Canis lupus Copine 8 (CPNE8)

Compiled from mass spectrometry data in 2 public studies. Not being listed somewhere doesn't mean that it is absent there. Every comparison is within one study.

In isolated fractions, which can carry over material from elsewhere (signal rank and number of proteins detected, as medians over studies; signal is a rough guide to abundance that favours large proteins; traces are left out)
  cecum, mucus; no. 420 of 2700 (1 study)
  duodenum, mucus; no. 550 of 3300 (1 study)
  distal colon, mucus; no. 580 of 3600 (1 study)
  jejunum, mucus; no. 580 of 3500 (1 study)
  dog uterine stromal cells, extracellular vesicles; no. 490 of 2200 (1 study)
  proximal colon, mucus; no. 690 of 3200 (1 study)
  ileum, mucus; no. 710 of 3100 (1 study)